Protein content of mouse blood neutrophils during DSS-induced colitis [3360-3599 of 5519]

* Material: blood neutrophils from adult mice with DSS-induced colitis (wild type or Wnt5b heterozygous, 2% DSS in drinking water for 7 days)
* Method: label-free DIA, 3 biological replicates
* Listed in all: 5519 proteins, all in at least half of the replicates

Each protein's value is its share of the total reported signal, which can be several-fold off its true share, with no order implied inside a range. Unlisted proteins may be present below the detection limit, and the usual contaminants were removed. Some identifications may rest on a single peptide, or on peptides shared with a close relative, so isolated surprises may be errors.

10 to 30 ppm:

| symbol | name |
| --- | --- |
| Abcf2 | ATP-binding cassette sub-family F member 2 |
| Acad8 | Isobutyryl-CoA dehydrogenase, mitochondrial |
| Acot13 | Acyl-coenzyme A thioesterase 13 |
| Acp2 | Lysosomal acid phosphatase |
| Actn2 | Alpha-actinin-2 |
| Adam15 | Disintegrin and metalloproteinase domain-containing protein 15 |
| Ado | 2-aminoethanethiol dioxygenase |
| Adprs | ADP-ribosylhydrolase ARH3 |
| Agap2 | Arf-GAP with GTPase, ANK repeat and PH domain-containing protein 2 |
| Akap10 | A-kinase anchor protein 10, mitochondrial |
| Alpk3 | Alpha-protein kinase 3 |
| Amfr | E3 ubiquitin-protein ligase AMFR |
| Ank1 | Ankyrin-1 |
| Apool | MICOS complex subunit Mic27 |
| Arl3 | ADP-ribosylation factor-like protein 3 |
| Armc1 | Armadillo repeat-containing protein 1 |
| Armc10 | Armadillo repeat-containing protein 10 |
| Armc7 | Armadillo repeat-containing protein 7 |
| Art3 | Ecto-ADP-ribosyltransferase 3 |
| Atad3a | ATPase family AAA domain-containing protein 3A |
| Atg5 | Autophagy protein 5 |
| Atl2 | Atlastin-2 |
| Atp11c | Phospholipid-transporting ATPase 11C |
| Atp1b1 | Sodium/potassium-transporting ATPase subunit beta-1 |
| Atp2b1 | Plasma membrane calcium-transporting ATPase 1 |
| Atxn3 | Ataxin-3 |
| Bach1 | Transcription regulator protein BACH1 |
| Bin3 | Bridging integrator 3 |
| Bnip2 | BCL2/adenovirus E1B 19 kDa protein-interacting protein 2 |
| Bpnt1 | 3'(2'),5'-bisphosphate nucleotidase 1 |
| Brsk2 | Serine/threonine-protein kinase BRSK2 |
| Capn2 | Calpain-2 catalytic subunit |
| Casp4 | Caspase-4 |
| Cavin2 | Caveolae-associated protein 2 |
| Cbr4 | 3-oxoacyl-[acyl-carrier-protein] reductase |
| Cdc16 | Cell division cycle protein 16 homolog |
| Cdk1 | Cyclin-dependent kinase 1 |
| Cenpv | Centromere protein V |
| Cers6 | Ceramide synthase 6 |
| Cetn2 | Centrin-2 |
| Ciao1 | Probable cytosolic iron-sulfur protein assembly protein CIAO1 |
| Clasp2 | CLIP-associating protein 2 |
| Clcc1 | Chloride channel CLIC-like protein 1 |
| Cln5 | Bis(monoacylglycero)phosphate synthase CLN5 |
| Clp1 | Polyribonucleotide 5'-hydroxyl-kinase Clp1 |
| Cnot2 | CCR4-NOT transcription complex subunit 2 |
| Cog3 | Conserved oligomeric Golgi complex subunit 3 |
| Cog4 | Conserved oligomeric Golgi complex subunit 4 |
| Cog5 | Conserved oligomeric Golgi complex subunit 5 |
| Cpsf4 | Cleavage and polyadenylation specificity factor subunit 4 |
| Crk | Adapter molecule crk |
| Ctdp1 | RNA polymerase II subunit A C-terminal domain phosphatase |
| Ctla2a | Protein CTLA-2-alpha |
| Cyld | Ubiquitin carboxyl-terminal hydrolase CYLD |
| Dab2ip | Disabled homolog 2-interacting protein |
| Dap | Death-associated protein 1 |
| Dcaf8 | DDB1- and CUL4-associated factor 8 |
| Dctn6 | Dynactin subunit 6 |
| Ddx20 | Probable ATP-dependent RNA helicase DDX20 |
| Ddx41 | Probable ATP-dependent RNA helicase DDX41 |
| Dennd5a | DENN domain-containing protein 5A |
| Dhrs7b | Dehydrogenase/reductase SDR family member 7B |
| Dpp8 | Dipeptidyl peptidase 8 |
| Dpy30 | Protein dpy-30 homolog |
| Dtx3l | E3 ubiquitin-protein ligase DTX3L |
| Dus3l | tRNA-dihydrouridine(47) synthase [NAD(P)(+)]-like |
| Eif4ebp1 | Eukaryotic translation initiation factor 4E-binding protein 1 |
| Elf1 | ETS-related transcription factor Elf-1 |
| Emc4 | ER membrane protein complex subunit 4 |
| Emc7 | Endoplasmic reticulum membrane protein complex subunit 7 |
| Ep400 | E1A-binding protein p400 |
| Fam162a | Protein FAM162A |
| Fbxo38 | F-box only protein 38 |
| Fdxr | NADPH:adrenodoxin oxidoreductase, mitochondrial |
| Fuca2 | Plasma alpha-L-fucosidase |
| G6pc3 | Glucose-6-phosphatase 3 |
| Gcc1 | GRIP and coiled-coil domain-containing protein 1 |
| Get4 | Golgi to ER traffic protein 4 homolog |
| Ggct | Gamma-glutamylcyclotransferase |
| Gna15 | Guanine nucleotide-binding protein subunit alpha-15 |
| Gne | Bifunctional UDP-N-acetylglucosamine 2-epimerase/N-acetylmannosamine kinase |
| Golga4 | Golgin subfamily A member 4 |
| Golga7 | Golgin subfamily A member 7 |
| Golm1 | Golgi membrane protein 1 |
| Gosr1 | Golgi SNAP receptor complex member 1 |
| Gosr2 | Golgi SNAP receptor complex member 2 |
| H2-Q8 | H-2 class I histocompatibility antigen, Q8 alpha chain |
| H2ax | Histone H2AX |
| Heatr5b | HEAT repeat-containing protein 5B |
| Hint2 | Adenosine 5'-monophosphoramidase HINT2 |
| Igf2r | Cation-independent mannose-6-phosphate receptor |
| Igkc | Immunoglobulin kappa constant |
| Ikzf3 | Zinc finger protein Aiolos |
| Ints1 | Integrator complex subunit 1 |
| Ints4 | Integrator complex subunit 4 |
| Ints5 | Integrator complex subunit 5 |
| Ints7 | Integrator complex subunit 7 |
| Ints9 | Integrator complex subunit 9 |
| Irf2 | Interferon regulatory factor 2 |
| Kctd10 | BTB/POZ domain-containing adapter for CUL3-mediated RhoA degradation protein 3 |
| Kctd8 | BTB/POZ domain-containing protein KCTD8 |
| Kdm3b | Lysine-specific demethylase 3B |
| Kiaa0319l | Dyslexia-associated protein KIAA0319-like protein |
| Kif4 | Chromosome-associated kinesin KIF4 |
| Lactb | Serine beta-lactamase-like protein LACTB, mitochondrial |
| Lage3 | EKC/KEOPS complex subunit Lage3 |
| Lclat1 | Lysocardiolipin acyltransferase 1 |
| Ldah | Lipid droplet-associated hydrolase |
| Lmf2 | Lipase maturation factor 2 |
| Lrch3 | DISP complex protein LRCH3 |
| Lrrc20 | Leucine-rich repeat-containing protein 20 |
| Ltn1 | E3 ubiquitin-protein ligase listerin |
| Maea | E3 ubiquitin-protein transferase MAEA |
| Mapk7 | Mitogen-activated protein kinase 7 |
| Mark3 | MAP/microtubule affinity-regulating kinase 3 |
| Mbp | Myelin basic protein |
| Mecp2 | Methyl-CpG-binding protein 2 |
| Mgll | Monoglyceride lipase |
| Mien1 | Migration and invasion enhancer 1 |
| Mindy2 | Ubiquitin carboxyl-terminal hydrolase MINDY-2 |
| Mlycd | Malonyl-CoA decarboxylase, mitochondrial |
| Mmrn1 | Multimerin-1 |
| Mrc1 | Macrophage mannose receptor 1 |
| Mrto4 | mRNA turnover protein 4 homolog |
| Mtmr12 | Myotubularin-related protein 12 |
| Myo1d | Unconventional myosin-Id |
| Naa50 | N-alpha-acetyltransferase 50 |
| Ndufs2 | NADH dehydrogenase [ubiquinone] iron-sulfur protein 2, mitochondrial |
| Nfkb2 | Nuclear factor NF-kappa-B p100 subunit |
| Nhp2 | H/ACA ribonucleoprotein complex subunit 2 |
| Nkiras2 | NF-kappa-B inhibitor-interacting Ras-like protein 2 |
| Nlrc3 | Protein NLRC3 |
| Nlrp12 | NACHT, LRR and PYD domains-containing protein 12 |
| Npl | N-acetylneuraminate lyase |
| Nqo1 | NAD(P)H dehydrogenase [quinone] 1 |
| Ntan1 | Protein N-terminal asparagine amidohydrolase |
| Ocrl | Inositol polyphosphate 5-phosphatase OCRL |
| Odf2 | Outer dense fiber protein 2 |
| Odr4 | Protein odr-4 homolog |
| Ormdl1/Ormdl2 | ORM1-like protein 1 |
| Ovca2 | Esterase OVCA2 |
| Papss1 | Bifunctional 3'-phosphoadenosine 5'-phosphosulfate synthase 1 |
| Papss2 | Bifunctional 3'-phosphoadenosine 5'-phosphosulfate synthase 2 |
| Parg | Poly(ADP-ribose) glycohydrolase |
| Patl1 | Protein PAT1 homolog 1 |
| Pccb | Propionyl-CoA carboxylase beta chain, mitochondrial |
| Pdcd4 | Programmed cell death protein 4 |
| Pecr | Peroxisomal trans-2-enoyl-CoA reductase |
| Pex19 | Peroxisomal biogenesis factor 19 |
| Pex5 | Peroxisomal targeting signal 1 receptor |
| Pgghg | Protein-glucosylgalactosylhydroxylysine glucosidase |
| Pggt1b | Geranylgeranyl transferase type-1 subunit beta |
| Phf1 | PHD finger protein 1 |
| Pigt | GPI-anchor transamidase component PIGT |
| Pik3r5 | Phosphoinositide 3-kinase regulatory subunit 5 |
| Pik3r6 | Phosphoinositide 3-kinase regulatory subunit 6 |
| Pilrb | Paired immunoglobulin-like type 2 receptor beta |
| Pithd1 | PITH domain-containing protein 1 |
| Plcb3 | 1-phosphatidylinositol 4,5-bisphosphate phosphodiesterase beta-3 |
| Pold2 | DNA polymerase delta subunit 2 |
| Ppp2r5e | Serine/threonine-protein phosphatase 2A 56 kDa regulatory subunit epsilon isoform |
| Prim2 | DNA primase large subunit |
| Prom1 | Prominin-1 |
| Prp4k | Serine/threonine-protein kinase PRP4 homolog |
| Prr14 | Proline-rich protein 14 |
| Prss40 | Serine protease 40 |
| Prss57 | Serine protease 57 |
| Psme4 | Proteasome activator complex subunit 4 |
| Ptp4a2 | Protein tyrosine phosphatase type IVA 2 |
| Q8C1R3 | Uncharacterized protein C17orf50 homolog |
| Q9D7E4 | UPF0449 protein C19orf25 homolog |
| Qrich1 | Transcriptional regulator QRICH1 |
| Rab28 | Ras-related protein Rab-28 |
| Rab37 | Ras-related protein Rab-37 |
| Rab3gap1 | Rab3 GTPase-activating protein catalytic subunit |
| Rabl6 | Rab-like protein 6 |
| Ralbp1 | RalA-binding protein 1 |
| Rbck1 | RanBP-type and C3HC4-type zinc finger-containing protein 1 |
| Rbpj | Recombining binding protein suppressor of hairless |
| Rffl | E3 ubiquitin-protein ligase rififylin |
| Rhot2 | Mitochondrial Rho GTPase 2 |
| Sbno1 | Protein strawberry notch homolog 1 |
| Scamp4 | Secretory carrier-associated membrane protein 4 |
| Sco1 | Protein SCO1 homolog, mitochondrial |
| Scrn2 | Secernin-2 |
| Septin10 | Septin-10 |
| Serf2 | Small EDRK-rich factor 2 |
| Serpina3k | Serine protease inhibitor A3K |
| Sike1 | Suppressor of IKBKE 1 |
| Slc25a10 | Mitochondrial dicarboxylate carrier |
| Smad4 | Mothers against decapentaplegic homolog 4 |
| Smap | Small acidic protein |
| Smarca2 | SWI/SNF-related matrix-associated actin-dependent regulator of chromatin subfamily A member 2 |
| Smdt1 | Essential MCU regulator, mitochondrial |
| Snapin | SNARE-associated protein Snapin |
| Snx20 | Sorting nexin-20 |
| Sos2 | Son of sevenless homolog 2 |
| Sqstm1 | Sequestosome-1 |
| Srpk1 | SRSF protein kinase 1 |
| Ssna1 | Microtubule nucleation factor SSNA1 |
| Stam2 | Signal transducing adapter molecule 2 |
| Stambp | STAM-binding protein |
| Stat2 | Signal transducer and activator of transcription 2 |
| Stx17 | Syntaxin-17 |
| Stx6 | Syntaxin-6 |
| Syf2 | Pre-mRNA-splicing factor SYF2 |
| Taf6 | Transcription initiation factor TFIID subunit 6 |
| Tax1bp3 | Tax1-binding protein 3 |
| Tbc1d17 | TBC1 domain family member 17 |
| Tbc1d22a | TBC1 domain family member 22A |
| Tbl2 | Transducin beta-like protein 2 |
| Tbxas1 | Thromboxane-A synthase |
| Tcp11l2 | T-complex protein 11-like protein 2 |
| Thoc5 | THO complex subunit 5 homolog |
| Tm7sf3 | Transmembrane 7 superfamily member 3 |
| Tm9sf4 | Transmembrane 9 superfamily member 4 |
| Tmem165 | Putative divalent cation/proton antiporter TMEM165 |
| Tmem214 | Transmembrane protein 214 |
| Tmem71 | Transmembrane protein 71 |
| Tmem87a | Transmembrane protein 87A |
| Toe1 | Target of EGR1 protein 1 |
| Traf7 | E3 ubiquitin-protein ligase TRAF7 |
| Trappc2 | Trafficking protein particle complex subunit 2 |
| Trappc9 | Trafficking protein particle complex subunit 9 |
| Trim30a | Tripartite motif-containing protein 30A |
| Ube2f | NEDD8-conjugating enzyme UBE2F |
| Ubxn6 | UBX domain-containing protein 6 |
| Ufl1 | E3 UFM1-protein ligase 1 |
| Uvrag | UV radiation resistance-associated protein |
| Vps33a | Vacuolar protein sorting-associated protein 33A |
| Vti1a | Vesicle transport through interaction with t-SNAREs homolog 1A |
| Washc1 | WASH complex subunit 1 |
| Wdr13 | WD repeat-containing protein 13 |
| Wdr7 | WD repeat-containing protein 7 |
| Xpo4 | Exportin-4 |
| Xpo5 | Exportin-5 |
| Xpo6 | Exportin-6 |
| Ythdf1 | YTH domain-containing family protein 1 |
| Zmiz1 | Zinc finger MIZ domain-containing protein 1 |
| Zyg11b | Protein zyg-11 homolog B |